Bacillus subtilis fadR Fatty acid metabolism regulator protein

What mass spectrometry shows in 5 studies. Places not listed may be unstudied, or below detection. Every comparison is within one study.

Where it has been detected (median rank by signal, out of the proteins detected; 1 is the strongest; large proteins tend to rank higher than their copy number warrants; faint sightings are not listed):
* cultured cells [no. 810 of 1700 (3 studies, 690 to 1200)]
* pellicle biofilm [no. 1700 of 2500 (1 study)]

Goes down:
* Bacillus subtilis PY79 cells with stop codons in rsbRA and rsbS and deletion of other stressosome components | 3% ethanol (60 min) vs untreated, in rsbRA/rsbS stop-codon strain | 1.6x (n=3)
* pellicle biofilm of Bacillus subtilis NCIB 3610 | 20 h vs 8 h of biofilm growth | 2.7x (n=3)
* pellicle biofilm of Bacillus subtilis NCIB 3610 | 32 h vs 8 h of biofilm growth | 2.7x (n=3)